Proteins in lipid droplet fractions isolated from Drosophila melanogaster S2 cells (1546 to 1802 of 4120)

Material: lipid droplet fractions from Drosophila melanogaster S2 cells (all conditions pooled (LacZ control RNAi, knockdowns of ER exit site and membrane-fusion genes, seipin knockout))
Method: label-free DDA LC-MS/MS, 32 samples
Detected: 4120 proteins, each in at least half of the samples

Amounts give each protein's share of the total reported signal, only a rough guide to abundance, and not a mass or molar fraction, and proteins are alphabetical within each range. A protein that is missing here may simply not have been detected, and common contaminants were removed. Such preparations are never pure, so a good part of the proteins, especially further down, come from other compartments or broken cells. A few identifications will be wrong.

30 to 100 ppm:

| symbol | accession | protein name |
| --- | --- | --- |
| 26-29-p | Q9V3U6 | 26-29kD-proteinase |
| 5PtaseI | B7Z0Q2 | 5PtaseI, isoform C |
| Aats-thr | Q8IP94 | Threonyl-tRNA synthetase, isoform B |
| ABCB7 | Q7KVB1 | ABCB7, isoform B |
| Abi | Q9Y0S9 | Abelson interacting protein, isoform A |
| Ack-like | Q9I7F7 | Activated Cdc42 kinase-like |
| Ak3 | Q9VGU6 | GTP:AMP phosphotransferase, mitochondrial |
| Ant2 | O62526 | ADP/ATP translocase |
| Atg9 | Q7JQL5 | Autophagy-specific gene 9 |
| axo | M9PE65 | Axotactin |
| Bacc | Q9VQF7 | Bacchus |
| Bap55 | Q7K012 | Brahma associated protein 55kD |
| bcn92 | O46098 | LYR motif-containing protein 4 homolog |
| be | Q9VXZ3 | Ben, isoform C |
| Bin1 | Q9VEX9 | Histone deacetylase complex subunit SAP18 |
| bl | E1JGN7 | Bancal, isoform E |
| Cap | Q9VXE9 | Chromosome-associated protein, isoform A |
| capt | Q9VPX6 | Adenylyl cyclase-associated protein |
| casp | Q7JUP3 | Caspar, isoform A |
| CC4 | Q9VX35 | LD36501p |
| cdm | Q9VEC5 | Cadmus |
| CG10254 | Q9XZ32 | CG10254, isoform A |
| CG10947-RB | A4V0X6 | CG10947, isoform B |
| CG11309 | Q9VP52 | CG11309, isoform B |
| CG11583 | Q9VZE6 | Ribosome biogenesis protein BRX1 homolog |
| CG11837 | Q9VAQ5 | Probable dimethyladenosine transferase |
| cg12288 | Q9VJG2 | RRM domain-containing protein |
| CG14043 | Q9VMX1 | KIF-binding protein |
| CG15814 | Q9VX13 | CG15814, isoform A |
| CG1640 | Q7KV27 | CG1640, isoform A |
| CG16771 | Q9VIW9 | CG16771, isoform A |
| CG17598 | Q9VR62 | CG17598, isoform A |
| CG1840 | Q9VYS6 | CG1840, isoform A |
| CG2469 | Q7K0X3 | CG2469, isoform A |
| CG30022;CG30023 | Q86PD3 | Persulfide dioxygenase ETHE1, mitochondrial |
| CG30279 | Q9W280 | GH11358p |
| CG3107 | Q9V9E3 | Presequence protease, mitochondrial |
| CG31368 | Q9VGG9 | CG31368, isoform C |
| CG3436 | Q9VPL0 | CG3436, isoform A |
| CG3605 | Q9VQK7 | CG3605, isoform A |
| CG3680-RA | M9PID3 | CG3680, isoform D |
| CG4239 | Q9VXG9 | CG4239, isoform A |
| CG42518 | E1JGK8 | CG42518, isoform A |
| CG4392 | M9PF04 | CG32103, isoform D |
| CG4619 | Q7KTG0 | CG4619, isoform A |
| CG4668 | Q9VJJ8 | CG42389, isoform G |
| CG5021 | Q8IQC1 | Uncharacterized Golgi apparatus membrane protein-like protein CG5021 |
| CG5044-RB | Q960K8 | CG5044, isoform A |
| CG5532 | Q9W1K0 | Transmembrane protein 14 homolog |
| CG6020 | Q9VPE2 | CG6020, isoform A |
| CG6236-RA | Q9VF91 | CG6236, isoform A |
| CG6406 | Q7K1C5 | CG6406, isoform A |
| CG6994 | Q8SY39 | ATP-dependent RNA helicase DDX54 |
| CG7139 | Q9XZ11 | CG7139, isoform A |
| CG7433 | Q9VW68 | CG7433, isoform A |
| CG7441-RA | Q9VVL8 | CG7441, isoform A |
| CG7766 | Q9W391 | Probable phosphorylase b kinase regulatory subunit alpha |
| CG8026 | A1Z7S4 | CG8026, isoform A |
| CG8602 | Q9VS47 | CG8602, isoform A |
| CG9112 | M9PC74 | CG31650, isoform G |
| CG9393 | Q9VHB6 | Metaxin-1 homolog |
| CG9471-RA | Q9VH72 | CG9471, isoform A |
| CG9674-RB | Q9VVA4 | CG9674, isoform A |
| CG9775 | Q9VN39 | CG9775, isoform A |
| CG9795-RD | Q59E01 | CG9795, isoform D |
| CNBP | Q8T8R1 | CCHC-type zinc finger nucleic acid binding protein |
| cno | Q9VN82 | Canoe, isoform E |
| Coq7 | Q9W3W4 | 5-demethoxyubiquinone hydroxylase, mitochondrial |
| coro | Q7JVY0 | Coronin |
| cpa | Q9W2N0 | F-actin-capping protein subunit alpha |
| cpb | P48603 | F-actin-capping protein subunit beta |
| Cpsf6 | Q9VSH4 | Cleavage and polyadenylation specificity factor subunit 6 |
| Cpsf73 | Q9VE51 | Cleavage and polyadenylation specificity factor 73 |
| crq | Q27367 | Protein croquemort |
| Csk | Q8INJ8 | C-terminal Src kinase, isoform G |
| CSN1b | Q9VVU5 | COP9 signalosome complex subunit 1b |
| CSN8 | Q7KTH8 | COP9 signalosome complex subunit 8 |
| Ctl2 | Q9VAP3 | Choline transporter-like 2 |
| Cul6 | Q9VU33 | Cullin 6 |
| cup | Q9VMA3 | Protein cup |
| cv-c | A8JR05 | Crossveinless c, isoform C |
| Cyp4e2 | Q27606 | Cytochrome P450 4e2 |
| dco | O76324 | Discs overgrown protein kinase |
| Dd | Q9VRG7 | CTD nuclear envelope phosphatase 1 homolog |
| defl | Q9VT41 | Integrator complex subunit 7 |
| Df31 | O16043 | Anon1A4 |
| DIP2 | Q9W0S9 | Disco-interacting protein 2 |
| Dis3 | Q9VC93 | Exosome complex exonuclease RRP44 |
| Dmel\CG10286 | Q9VI15 | GH12023p |
| Dmel\CG10333 | Q9VJ74 | Probable ATP-dependent RNA helicase DDX23 |
| Dmel\CG11396 | Q9VPB6 | RE19263p |
| Dmel\CG11414 | Q9W149 | RING-type E3 ubiquitin transferase |
| Dmel\CG11655 | Q9VXV4 | RH04535p |
| Dmel\CG1344 | A1Z6G6 | Uncharacterized protein, isoform A |
| Dmel\CG14671 | Q9VND4 | Vacuolar ATPase assembly protein VMA22 |
| Dmel\CG15170 | Q9VJ24 | Uncharacterized protein, isoform A |
| Dmel\CG1582 | Q9VZ55 | Putative ATP-dependent RNA helicase DHX57 |
| Dmel\CG1737 | Q9VZ00 | FI19420p1 |
| Dmel\CG18259 | Q9VWQ6 | FI13061p |
| Dmel\CG1965 | Q9VI54 | LD29489p |
| Dmel\CG3198 | Q9W3X8 | RH42690p |
| Dmel\CG32536 | Q9VWJ3 | LD05272p |
| Dmel\CG4332 | Q9VYG3 | Lipid scramblase CLPTM1L |
| Dmel\CG5131 | Q9VJD0 | Mitochondrial inner membrane protease ATP23 |
| Dmel\CG5726 | Q7JRH5 | RE28271p |
| Dmel\CG6013 | Q9VE08 | GH10002p |
| Dmel\CG6357 | A1Z9I0 | Cathepsin propeptide inhibitor domain-containing protein |
| Dmel\CG7011 | Q9VUM3 | Endoplasmic reticulum-Golgi intermediate compartment protein 3 |
| Dmel\CG7049 | Q9W0U6 | Sulfatase-modifying factor enzyme-like domain-containing protein |
| Dmel\CG7565 | Q9VSC9 | FI19480p1 |
| Dmel\CG8531 | Q7K0W1 | LD27406p |
| Dmel\CG9257 | Q9VIG0 | Malectin domain-containing protein |
| dpa | Q26454 | DNA replication licensing factor MCM4 |
| Dpit47 | A1Z6M6 | DNA polymerase interacting tetratricopeptide repeat-containing, protein of 47 kDa |
| Drat | Q0E9G4 | CG1600, isoform A |
| dSLC5A3 | Q8SWV5 | LD47995p |
| ebo | Q9W5G1 | Exportin 6 |
| Edc3 | Q9VVI2 | Enhancer of mRNA-decapping protein 3 |
| EG:87B1.3 | Q7K511 | CG3835, isoform A |
| eIF-4B | Q7PLL3 | Eukaryotic initiation factor 4B |
| eIF5 | Q9VXK6 | Eukaryotic translation initiation factor 5 |
| EloC | Q7JWD6 | Elongin C, isoform A |
| enc | Q8MSX1 | Protein encore |
| Ero1L | Q9V3A6 | Ero1-like protein |
| Fas1 | P10674 | Fasciclin-1 |
| FBgn 33734 | Q7K4T8 | LD23856p |
| Fis1 | B7YZT2 | Mitochondrial fission 1 protein |
| fwd | Q9W0R8 | Four wheel drive, isoform A |
| fwe | Q95T12 | Calcium channel flower |
| Galphaq | P23625 | G protein alpha q subunit |
| GCC185 | Q9VGE4 | FI04457p |
| GckIII | Q9VEN3 | non-specific serine/threonine protein kinase |
| Gfr | Q9VHT4 | GDP-fucose transporter, Golgi |
| gig | M9PD17 | Gigas, isoform B |
| glo | Q9VGH5 | AT27789p |
| Grasp65 | Q9VW57 | Grasp65 |
| Gs1 | P20477 | Glutamine synthetase 1, mitochondrial |
| Gyk | Q8IRJ9 | Glycerol kinase, isoform B |
| Hat1 | Q0KIB3 | Histone acetyltransferase type B catalytic subunit |
| Hexo1 | Q8IRB6 | Beta-hexosaminidase |
| His3.3A | E2QCP0 | Histone H3 |
| Hmr | Q86CW5 | Hmr |
| Hpr1 | Q9VNI8 | Hpr1 |
| hrg | Q9N6D7 | Poly(A) polymerase |
| Hrs | Q960X8 | Hepatocyte growth factor-regulated tyrosine kinase substrate |
| ima | Q7K4J7 | LD36653p |
| IntS1 | Q9W1C5 | Integrator complex subunit 1 |
| IntS10 | Q9VZM7 | Integrator complex subunit 10 |
| IntS3 | Q7PLS8 | Integrator complex subunit 3 |
| Ire1 | A8JR46 | Ire-1, isoform C |
| Irk1 | E1JIU2 | Inwardly rectifying potassium channel, isoform C |
| Ivd | Q9VSL9 | Isovaleryl-CoA dehydrogenase, mitochondrial |
| JhI-21 | Q9VKC2 | Amino acid transporter protein JHI-21 |
| Jupiter | Q9I7K0 | Microtubule-associated protein Jupiter |
| Kcmf1 | Q95RX5 | E3 ubiquitin-protein ligase Kcmf1 |
| Khc | P17210 | Kinesin heavy chain |
| krimp | A1ZAC4 | Tudor domain-containing protein krimp |
| ksh | Q9VWH8 | Protein kish |
| kto | Q9VW47 | Mediator of RNA polymerase II transcription subunit 12 |
| Liprin-alpha | Q9VM93 | LD33094p |
| Lis-1 | Q7KNS3 | Lissencephaly-1 homolog |
| loco | Q9VCX1 | Regulator of G-protein signaling loco |
| MED14 | Q9W0P8 | Mediator of RNA polymerase II transcription subunit 14 |
| MED8 | A1ZBT5 | Mediator of RNA polymerase II transcription subunit 8 |
| mEFTs | Q9VJC7 | Elongation factor Ts, mitochondrial |
| meigo | Q9VDD7 | Solute carrier family 35 member B1 homolog |
| Men-b | Q9VB69 | Malic enzyme |
| MEP-1 | Q0E8J0 | MEP-1, isoform A |
| mim | A1Z6S0 | CG33558, isoform C |
| Mlc-c | P54357 | Myosin-2 essential light chain |
| mle | P24785 | Dosage compensation regulator mle |
| mof | O02193 | Histone acetyltransferase MOF |
| mre11 | Q9XYZ4 | Endo/exonuclease Mre11 |
| Mybbp1A | Q9W5E4 | Myb-binding protein 1A |
| Nca | P42325 | Neurocalcin homolog |
| ND-23 | Q9VF27 | NADH dehydrogenase (ubiquinone) 23 kDa subunit |
| NdufAF4 | Q9VH39 | NADH dehydrogenase [ubiquinone] 1 alpha subcomplex assembly factor 4 |
| Nopp140 | M9PFZ1 | Nopp140, isoform E |
| nrm | Q9VEG9 | Nurim homolog |
| Ns2 | Q7JXU4 | Nuclear GTP binding protein |
| Nubp1 | Q9VJI9 | Cytosolic Fe-S cluster assembly factor Nubp1 homolog |
| Nubp2 | Q9VPD2 | Cytosolic Fe-S cluster assembly factor Nubp2 homolog |
| nudE | Q9VT70 | Nuclear distribution protein nudE homolog |
| Nuf2 | Q9VM45 | Nuf2 |
| Nup160 | Q9VKJ3 | Nuclear pore complex protein Nup160 homolog |
| Nup43 | Q9VE85 | Nucleoporin 43kD |
| Nup75 | A1YK02 | Nuclear pore complex protein Nup75 |
| obe | Q9VF56 | Obelus |
| orion | Q9W3M4 | LD24308p |
| osa | Q8IN94 | Trithorax group protein osa |
| osp | Q27421 | Protein outspread |
| Pak3 | Q9VEV1 | non-specific serine/threonine protein kinase |
| Patr-1 | Q9VEN9 | Protein associated with topo II related-1 |
| Pgd | P41572 | 6-phosphogluconate dehydrogenase, decarboxylating |
| Pi3K92E | P91634 | PI-3 kinase |
| PIG-G | A1Z705 | FI19823p1 |
| PIG-O | A1ZB84 | GPI ethanolamine phosphate transferase 3, catalytic subunit |
| Pih1D1 | Q9VK58 | CG5792, isoform D |
| pit | Q9VD51 | Probable ATP-dependent RNA helicase pitchoune |
| Pmp70 | M9PF96 | Pmp70, isoform C |
| Polr1B | P20028 | DNA-directed RNA polymerase I subunit RPA2 |
| Polr2B | P08266 | DNA-directed RNA polymerase II subunit RPB2 |
| PolZ1 | Q9GSR1 | DNA polymerase zeta catalytic subunit |
| Pop2 | Q8I0I5 | Pop2, isoform B |
| Prosalpha3 | P18053 | Proteasome subunit alpha type-4 |
| Prp3 | Q9VW52 | Precursor RNA processing 3, isoform A |
| Prx2 | Q9V3P0 | Peroxiredoxin 2 |
| Pss | Q9VPD3 | Phosphatidylserine synthase |
| pst | Q8IQ82 | Pastrel, isoform E |
| Ptcd3 | A1Z9A8 | Small ribosomal subunit protein mS39 |
| pzg | Q9VP57 | LD15904p |
| Rab3GAP1 | Q9VQ26 | Rab3 GTPase-activating protein catalytic subunit |
| Rap2l | O96692 | small monomeric GTPase |
| Ras64B | P04388 | Ras-like protein 2 |
| Rassf | Q9VCQ7 | LD40758p |
| Rat1 | Q9VM71 | 5'-3' exoribonuclease 2 homolog |
| Rga | Q94547 | Regulator of gene activity |
| rod | Q9V9W7 | Rough deal |
| RpLP0-like | Q7K1Q7 | Ribosome assembly factor mrt4 |
| Rpn12 | Q9V436 | 26S proteasome regulatory complex subunit p30 |
| Rrp40 | Q8IPX7 | Exosome complex component RRP40 |
| Rs1 | Q7JQN4 | RNA helicase |
| RtGEF | Q9VIN1 | Rho-type guanine exchange factor, isoform A |
| sax | Q95U21 | receptor protein serine/threonine kinase |
| SC35 | Q9V3T8 | LD32469p |
| Scamp | Q9VXV6 | Secretory carrier-associated membrane protein |
| Set2 | Q9VYD1 | Histone-lysine N-methyltransferase Set2 |
| shu | Q9W1I9 | Inactive peptidyl-prolyl cis-trans isomerase shutdown |
| sip2 | Q7KTL5 | LD08056p |
| SMAP | A1Z7K6 | FI20236p1 |
| SmF | Q24297 | Small nuclear ribonucleoprotein F |
| Smg5 | Q9V414 | LD36341p |
| Smn | Q9VV74 | Survival motor neuron protein |
| Snap29 | Q9W1I8 | Synaptosomal-associated protein |
| Snr1 | Q24090 | GH08712p |
| SoYb | Q9VL52 | Putative ATP-dependent RNA helicase SoYb |
| spen | Q8SX83 | Protein split ends |
| Sting | A0A0B4LFY9 | Stimulator of interferon genes protein homolog |
| Sur-8 | Q9VEK6 | Leucine-rich repeat protein soc-2 homolog |
| Syx8 | Q9VV76 | Syntaxin 8 |
| tank | Q9VR33 | CG15626, isoform A |
| Tap42 | Q9VJZ5 | LD07294p |
| tefu | Q5EAK6 | Serine/threonine-protein kinase ATM |
| Tep4 | M9PD73 | Thioester-containing protein 4, isoform B |
| thoc5 | Q9W1F4 | THO complex subunit 5 |
| Tim13 | Q0E8V7 |  |
| Tsr1 | Q9VP47 | Pre-rRNA-processing protein TSR1 homolog |
| Uba1 | Q8T0L3 | E1 ubiquitin-activating enzyme |
| Uch-L5 | Q9XZ61 | 26S proteasome regulatory complex subunit p37A |
| Unc-115a | E1JIH2 | CG31352, isoform C |
| Upf2 | Q9W3L1 | RE04053p |
| vib | Q9VDY8 | MIP08680p |
| Vps11 | Q8SX81 | Vacuolar protein sorting-associated protein 11 homolog |
| Vps35 | Q7KVL7 | Vacuolar protein sorting-associated protein 35 |
| Vps39 | Q9VEA2 | Vacuolar protein sorting-associated protein 39 homolog |
| wds | Q9V3J8 | Protein will die slowly |
| Zw10 | Q9W4X9 | Centromere/kinetochore protein zw10 |